== SPAC144.16, MIP18 family protein C144.16, Schizosaccharomyces pombe ==

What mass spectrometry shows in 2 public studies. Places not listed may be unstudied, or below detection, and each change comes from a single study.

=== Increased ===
thiamine (4 h, slp1 repression) vs 0 h [fission yeast p41-nmt1:slp1 cells grown in EMM]: 1.6× (n=4)
thiamine (6 h, slp1 repression) vs 0 h [fission yeast p41-nmt1:slp1 cells grown in EMM]: 1.7× (n=4)

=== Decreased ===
phosphate-free medium for 24 h vs before starvation [Schizosaccharomyces pombe whole-cell lysates]: 1.4×